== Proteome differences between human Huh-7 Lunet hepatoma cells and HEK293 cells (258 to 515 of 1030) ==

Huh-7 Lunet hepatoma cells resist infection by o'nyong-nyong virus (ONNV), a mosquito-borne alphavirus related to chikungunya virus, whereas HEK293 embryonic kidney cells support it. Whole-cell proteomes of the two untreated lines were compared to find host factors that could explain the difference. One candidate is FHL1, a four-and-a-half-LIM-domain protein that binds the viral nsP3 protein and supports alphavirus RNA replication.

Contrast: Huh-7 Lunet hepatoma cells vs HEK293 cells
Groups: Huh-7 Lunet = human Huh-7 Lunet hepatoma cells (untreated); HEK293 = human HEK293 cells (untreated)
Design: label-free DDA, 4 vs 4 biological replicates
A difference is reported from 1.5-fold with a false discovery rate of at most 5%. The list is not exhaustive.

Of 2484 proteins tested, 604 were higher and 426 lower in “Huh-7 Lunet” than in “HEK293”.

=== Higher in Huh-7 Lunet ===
TST – Thiosulfate sulfurtransferase: 4.2x
ACTN4 – Alpha-actinin-4: 4.2x
CMPK1 – UMP-CMP kinase: 4.1x
QDPR – Dihydropteridine reductase: 4.1x
UBE4B – Ubiquitin conjugation factor E4 B: 4.1x
TXNRD1 – Thioredoxin reductase 1, cytoplasmic: 4.1x
CALD1 – Caldesmon: 4.1x
SCARB2 – Lysosome membrane protein 2: 4x
GOT1 – Aspartate aminotransferase, cytoplasmic: 4x
SARS2 – Serine--tRNA ligase, mitochondrial: 4x
GSR – Glutathione reductase, mitochondrial: 4x
BID – BH3-interacting domain death agonist: 3.9x
F11R – Junctional adhesion molecule A: 3.9x
SPTAN1 – Spectrin alpha chain, non-erythrocytic 1: 3.9x
ATP2B1 – Plasma membrane calcium-transporting ATPase 1: 3.8x
FDPS – Farnesyl pyrophosphate synthase: 3.8x
SCFD1 – Sec1 family domain-containing protein 1: 3.7x
CKAP4 – Cytoskeleton-associated protein 4: 3.7x
GFPT1 – Glutamine--fructose-6-phosphate aminotransferase [isomerizing] 1: 3.7x
GSTP1 – Glutathione S-transferase P: 3.7x
LASP1 – LIM and SH3 domain protein 1: 3.7x
NECTIN2 – Nectin-2: 3.7x
GRIPAP1 – GRIP1-associated protein 1: 3.7x
OSBP – Oxysterol-binding protein 1: 3.6x
ASPH – Aspartyl/asparaginyl beta-hydroxylase: 3.6x
FDFT1 – Squalene synthase: 3.6x
MVK – Mevalonate kinase: 3.6x
UTRN – Utrophin: 3.6x
CLIC1 – Chloride intracellular channel protein 1: 3.6x
ACAT2 – Acetyl-CoA acetyltransferase, cytosolic: 3.6x
GAMT – Guanidinoacetate N-methyltransferase: 3.6x
FKBP2 – Peptidyl-prolyl cis-trans isomerase FKBP2: 3.5x
CAMK2D – Calcium/calmodulin-dependent protein kinase type II subunit delta: 3.5x
RAB1B – Ras-related protein Rab-1B: 3.4x
STT3B – Dolichyl-diphosphooligosaccharide--protein glycosyltransferase subunit STT3B: 3.4x
UCHL1 – Ubiquitin carboxyl-terminal hydrolase isozyme L1: 3.4x
SLC25A1 – Tricarboxylate transport protein, mitochondrial: 3.4x
IDI1 – Isopentenyl-diphosphate Delta-isomerase 1: 3.4x
MYO1B – Unconventional myosin-Ib: 3.4x
TFRC – Transferrin receptor protein 1: 3.3x
SEC24A – Protein transport protein Sec24A: 3.3x
WDR1 – WD repeat-containing protein 1: 3.3x
GSTO1 – Glutathione S-transferase omega-1: 3.3x
CALR – Calreticulin: 3.2x
MYDGF – Myeloid-derived growth factor: 3.2x
CPPED1 – Serine/threonine-protein phosphatase CPPED1: 3.2x
HNRNPUL1 – Heterogeneous nuclear ribonucleoprotein U-like protein 1: 3.2x
SQLE – Squalene monooxygenase: 3.1x
CDKN2AIPNL – CDKN2AIP N-terminal-like protein: 3.1x
POR – NADPH--cytochrome P450 reductase: 3.1x
FAM107B – Protein FAM107B: 3.1x
PGD – 6-phosphogluconate dehydrogenase, decarboxylating: 3.1x
HNRNPUL2 – Heterogeneous nuclear ribonucleoprotein U-like protein 2: 3.1x
ALDH2 – Aldehyde dehydrogenase, mitochondrial: 3.1x
GLG1 – Golgi apparatus protein 1: 3.1x
HSPA5 – Endoplasmic reticulum chaperone BiP: 3.1x
SDF4 – 45 kDa calcium-binding protein: 3x
ERP29 – Endoplasmic reticulum resident protein 29: 3x
PCYT1A – Choline-phosphate cytidylyltransferase A: 3x
GLB1 – Beta-galactosidase: 3x
PLOD3 – Multifunctional procollagen lysine hydroxylase and glycosyltransferase LH3: 3x
ANXA7 – Annexin A7: 3x
HM13 – Signal peptide peptidase: 3x
ELOVL1 – Very long chain fatty acid elongase 1: 2.9x
S100A11 – Protein S100-A11: 2.9x
ARPC1B – Actin-related protein 2/3 complex subunit 1B: 2.9x
CERS2 – Ceramide synthase 2: 2.9x
EIF4A2 – Eukaryotic initiation factor 4A-II: 2.9x
COX20 – Cytochrome c oxidase assembly protein COX20, mitochondrial: 2.9x
ATP13A1 – Endoplasmic reticulum transmembrane helix translocase: 2.9x
PIR – Pirin: 2.9x
ACAA2 – 3-ketoacyl-CoA thiolase, mitochondrial: 2.9x
NPTN – Neuroplastin: 2.9x
SEPTIN9 – Septin-9: 2.8x
NSFL1C – NSFL1 cofactor p47: 2.8x
APMAP – Adipocyte plasma membrane-associated protein: 2.8x
SELENBP1 – Methanethiol oxidase: 2.8x
SEC23A – Protein transport protein Sec23A: 2.8x
AKR1A1 – Aldo-keto reductase family 1 member A1: 2.8x
AGFG1 – Arf-GAP domain and FG repeat-containing protein 1: 2.8x
TALDO1 – Transaldolase: 2.8x
MARCKS – Myristoylated alanine-rich C-kinase substrate: 2.8x
SPR – Sepiapterin reductase: 2.8x
CRYZ – Quinone oxidoreductase: 2.8x
FLOT1 – Flotillin-1: 2.8x
BLVRB – Flavin reductase (NADPH): 2.7x

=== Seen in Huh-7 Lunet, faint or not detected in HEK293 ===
ITGA5 – Integrin alpha-5: 4/4 replicates
CEMIP2 – Cell surface hyaluronidase CEMIP2: 4/4 replicates
GGCX – Vitamin K-dependent gamma-carboxylase: 4/4 replicates
ACSL1 – Long-chain-fatty-acid--CoA ligase 1: 4/4 replicates
SULT2A1 – Sulfotransferase 2A1: 4/4 replicates
LMO7 – LIM domain only protein 7: 4/4 replicates
ANXA3 – Annexin A3: 4/4 replicates
KRT19 – Keratin, type I cytoskeletal 19: 4/4 replicates
EGFR – Epidermal growth factor receptor: 4/4 replicates
APLP2 – Amyloid beta precursor like protein 2: 4/4 replicates
ABCB6 – ATP-binding cassette sub-family B member 6: 4/4 replicates
BIN1 – Myc box-dependent-interacting protein 1: 4/4 replicates
CAPG – Macrophage-capping protein: 4/4 replicates
HMGCL – Hydroxymethylglutaryl-CoA lyase, mitochondrial: 4/4 replicates
FKBP9 – Peptidyl-prolyl cis-trans isomerase FKBP9: 4/4 replicates
APP – Amyloid-beta precursor protein: 4/4 replicates
CENPV – Centromere protein V: 4/4 replicates
ITGA6 – Integrin alpha-6: 4/4 replicates
SLC25A20 – Mitochondrial carnitine/acylcarnitine carrier protein: 4/4 replicates
GOLGA4 – Golgin subfamily A member 4: 4/4 replicates
SNTB1 – Beta-1-syntrophin: 4/4 replicates
L1RE1 – LINE-1 retrotransposable element ORF1 protein: 4/4 replicates
ARHGAP5 – Rho GTPase-activating protein 5: 4/4 replicates
EHBP1 – EH domain-binding protein 1: 4/4 replicates
WFS1 – Wolframin: 4/4 replicates
ACP2 – Lysosomal acid phosphatase: 4/4 replicates
EPHA2 – Ephrin type-A receptor 2: 4/4 replicates
SLC29A2 – Equilibrative nucleoside transporter 2: 4/4 replicates
ELMOD2 – ELMO domain-containing protein 2: 4/4 replicates
ECE1 – Endothelin-converting enzyme 1: 4/4 replicates
KDM2A – Lysine-specific demethylase 2A: 4/4 replicates
ADAM10 – Disintegrin and metalloproteinase domain-containing protein 10: 4/4 replicates
ERAP1 – Endoplasmic reticulum aminopeptidase 1: 4/4 replicates
MGAT1 – Alpha-1,3-mannosyl-glycoprotein 2-beta-N-acetylglucosaminyltransferase: 4/4 replicates
LRP1 – Prolow-density lipoprotein receptor-related protein 1: 4/4 replicates
DECR2 – Peroxisomal 2,4-dienoyl-CoA reductase [(3E)-enoyl-CoA-producing]: 4/4 replicates
GPR89B/GPR89A – Golgi pH regulator B: 4/4 replicates
TACC1 – Transforming acidic coiled-coil-containing protein 1: 4/4 replicates
PAXX – Protein PAXX: 4/4 replicates
TGM2 – Protein-glutamine gamma-glutamyltransferase 2: 4/4 replicates
ACBD5 – Acyl-CoA-binding domain-containing protein 5: 4/4 replicates
PALM2AKAP2 – PALM2-AKAP2 fusion protein: 4/4 replicates
MYADM – Myeloid-associated differentiation marker: 4/4 replicates
GSDMD – Gasdermin-D: 4/4 replicates
PLXNB2 – Plexin-B2: 4/4 replicates
ITGA2 – Integrin alpha-2: 4/4 replicates
GALNT1 – Polypeptide N-acetylgalactosaminyltransferase 1: 4/4 replicates
GK/GK3 – Glycerol kinase: 4/4 replicates
FBLIM1 – Filamin-binding LIM protein 1: 4/4 replicates
PBXIP1 – Pre-B-cell leukemia transcription factor-interacting protein 1: 4/4 replicates
ITGB5 – Integrin beta-5: 4/4 replicates
TBC1D5 – TBC1 domain family member 5: 4/4 replicates
SEPTIN10 – Septin-10: 4/4 replicates
CRAT – Carnitine O-acetyltransferase: 4/4 replicates
DLGAP4 – Disks large-associated protein 4: 4/4 replicates
NES – Nestin: 4/4 replicates
HPGD – 15-hydroxyprostaglandin dehydrogenase [NAD(+)]: 4/4 replicates
ABHD12 – Lysophosphatidylserine lipase ABHD12: 4/4 replicates
STBD1 – Starch-binding domain-containing protein 1: 4/4 replicates
SLC7A2 – Cationic amino acid transporter 2: 4/4 replicates
MIA2 – Melanoma inhibitory activity protein 2: 4/4 replicates
FADS1 – Acyl-CoA (8-3)-desaturase: 4/4 replicates
ITGA1 – Integrin alpha-1: 4/4 replicates
EPHB4/EPHB3 – Ephrin type-B receptor 4: 4/4 replicates
MYO18A – Unconventional myosin-XVIIIa: 4/4 replicates
GPX4 – Phospholipid hydroperoxide glutathione peroxidase GPX4: 4/4 replicates
C3 – Complement C3: 4/4 replicates
EPS8 – Epidermal growth factor receptor kinase substrate 8: 4/4 replicates
ZDHHC5 – Palmitoyltransferase ZDHHC5: 4/4 replicates
SLC25A15 – Mitochondrial ornithine transporter 1: 4/4 replicates
IGSF1 – Immunoglobulin superfamily member 1: 4/4 replicates
CGN – Cingulin: 4/4 replicates
ATRN – Attractin: 4/4 replicates
ANO6 – Anoctamin-6: 4/4 replicates
SORCS2 – VPS10 domain-containing receptor SorCS2: 4/4 replicates
SLC4A2 – Anion exchange protein 2: 4/4 replicates
FNDC3B – Fibronectin type III domain-containing protein 3B: 4/4 replicates
ARHGAP35 – Rho GTPase-activating protein 35: 4/4 replicates
ALG2 – Alpha-1,3/1,6-mannosyltransferase ALG2: 4/4 replicates
GATA4 – Transcription factor GATA-4: 4/4 replicates
AGPAT2 – 1-acyl-sn-glycerol-3-phosphate acyltransferase beta: 4/4 replicates
SLC44A1 – Choline transporter-like protein 1: 4/4 replicates
SERPINB9 – Serpin B9: 4/4 replicates
DIPK2A – Divergent protein kinase domain 2A: 4/4 replicates
PARD3 – Partitioning defective 3 homolog: 4/4 replicates
YES1 – Tyrosine-protein kinase Yes: 4/4 replicates

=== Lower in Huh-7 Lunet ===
ATXN10 – Ataxin-10: 2.8x
EPB41 – Protein 4.1: 2.8x
HOOK1 – Protein Hook homolog 1: 2.8x
MTHFD1 – C-1-tetrahydrofolate synthase, cytoplasmic: 2.7x
MRPS22 – Small ribosomal subunit protein mS22: 2.7x
ZRANB2 – Zinc finger Ran-binding domain-containing protein 2: 2.7x
GART – Trifunctional purine biosynthetic protein adenosine-3: 2.7x
SSBP1 – Single-stranded DNA-binding protein, mitochondrial: 2.7x
ATP1B3 – Sodium/potassium-transporting ATPase subunit beta-3: 2.7x
PRIM1 – DNA primase small subunit: 2.6x
YARS1 – Tyrosine--tRNA ligase, cytoplasmic: 2.6x
LRBA – Lipopolysaccharide-responsive and beige-like anchor protein: 2.6x
SARS1 – Serine--tRNA ligase, cytoplasmic: 2.6x
CFAP298 – Cilia- and flagella-associated protein 298: 2.6x
PRPS1 – Ribose-phosphate pyrophosphokinase 1: 2.6x
RCN1 – Reticulocalbin-1: 2.6x
NTPCR – Cancer-related nucleoside-triphosphatase: 2.6x
ESYT2 – Extended synaptotagmin-2: 2.5x
HMOX2 – Heme oxygenase 2: 2.5x
NAE1 – NEDD8-activating enzyme E1 regulatory subunit: 2.5x
MRE11 – Double-strand break repair protein MRE11: 2.5x
NPM3 – Nucleoplasmin-3: 2.5x
UBAP2 – Ubiquitin-associated protein 2: 2.5x
CLNS1A – Methylosome subunit pICln: 2.5x
CARM1 – Histone-arginine methyltransferase CARM1: 2.5x
RARS1 – Arginine--tRNA ligase, cytoplasmic: 2.5x
FKBP10 – Peptidyl-prolyl cis-trans isomerase FKBP10: 2.5x
PIN4 – Peptidyl-prolyl cis-trans isomerase NIMA-interacting 4: 2.5x
CKB – Creatine kinase B-type: 2.5x
DARS1 – Aspartate--tRNA ligase, cytoplasmic: 2.5x
HSPA4L – Heat shock 70 kDa protein 4L: 2.5x
TIGAR – Fructose-2,6-bisphosphatase TIGAR: 2.5x
EEF1E1 – Eukaryotic translation elongation factor 1 epsilon-1: 2.4x
RBM26 – RNA-binding protein 26: 2.4x
NUP133 – Nuclear pore complex protein Nup133: 2.4x
DNPH1 – 5-hydroxymethyl-dUMP N-hydrolase: 2.4x
TUBB – Tubulin beta chain: 2.4x
UBA3 – NEDD8-activating enzyme E1 catalytic subunit: 2.4x
IK – Protein Red: 2.4x
POLR1C – DNA-directed RNA polymerases I and III subunit RPAC1: 2.4x
CACYBP – Calcyclin-binding protein: 2.4x
CSDE1 – Cold shock domain-containing protein E1: 2.4x
EIF2B1 – Translation initiation factor eIF2B subunit alpha: 2.4x
DDX19A/DDX19B – ATP-dependent RNA helicase DDX19A: 2.4x
GAPVD1 – GTPase-activating protein and VPS9 domain-containing protein 1: 2.4x
MCTS1 – Malignant T-cell-amplified sequence 1: 2.3x
CEP170 – Centrosomal protein of 170 kDa: 2.3x
XAB2 – Pre-mRNA-splicing factor SYF1: 2.3x
NOP14 – Nucleolar protein 14: 2.3x
NOL6 – Nucleolar protein 6: 2.3x
RANGAP1 – Ran GTPase-activating protein 1: 2.3x
TARS1 – Threonine--tRNA ligase 1, cytoplasmic: 2.3x
STOML2 – Stomatin-like protein 2, mitochondrial: 2.3x
UBE2T – Ubiquitin-conjugating enzyme E2 T: 2.2x
PPP4R3A – Serine/threonine-protein phosphatase 4 regulatory subunit 3A: 2.2x
LAMTOR5 – Ragulator complex protein LAMTOR5: 2.2x
RPA2 – Replication protein A 32 kDa subunit: 2.2x
AIMP1 – Aminoacyl tRNA synthase complex-interacting multifunctional protein 1: 2.2x
UBE2O – (E3-independent) E2 ubiquitin-conjugating enzyme: 2.2x
CPNE3 – Copine-3: 2.2x
PSMG1 – Proteasome assembly chaperone 1: 2.2x
PSMD6 – 26S proteasome non-ATPase regulatory subunit 6: 2.2x
PPP1CC – Serine/threonine-protein phosphatase PP1-gamma catalytic subunit: 2.2x
STUB1 – E3 ubiquitin-protein ligase CHIP: 2.2x
RBBP7 – Histone-binding protein RBBP7: 2.2x
MAGED2 – Melanoma-associated antigen D2: 2.2x
WARS1 – Tryptophan--tRNA ligase, cytoplasmic: 2.2x
PGK1 – Phosphoglycerate kinase 1: 2.1x
RAN – GTP-binding nuclear protein Ran: 2.1x
MAPRE2 – Microtubule-associated protein RP/EB family member 2: 2.1x
PSMG3 – Proteasome assembly chaperone 3: 2.1x
TRAP1 – Heat shock protein 75 kDa, mitochondrial: 2.1x
PRIM2 – DNA primase large subunit: 2.1x
SERBP1 – SERPINE1 mRNA-binding protein 1: 2.1x
BYSL – Bystin: 2.1x
PRRC2C – Protein PRRC2C: 2.1x
SPC25 – Kinetochore protein Spc25: 2.1x
CHMP5 – Charged multivesicular body protein 5: 2.1x
CUL1 – Cullin-1: 2.1x
MTREX – Exosome RNA helicase MTR4: 2.1x
WDR77 – Methylosome protein WDR77: 2.1x
CLPP – ATP-dependent Clp protease proteolytic subunit, mitochondrial: 2.1x
NAA15 – N-alpha-acetyltransferase 15, NatA auxiliary subunit: 2.1x
ZNRD2 – Protein ZNRD2: 2.1x
LUC7L2 – Putative RNA-binding protein Luc7-like 2: 2x
ANKRD17 – Ankyrin repeat domain-containing protein 17: 2x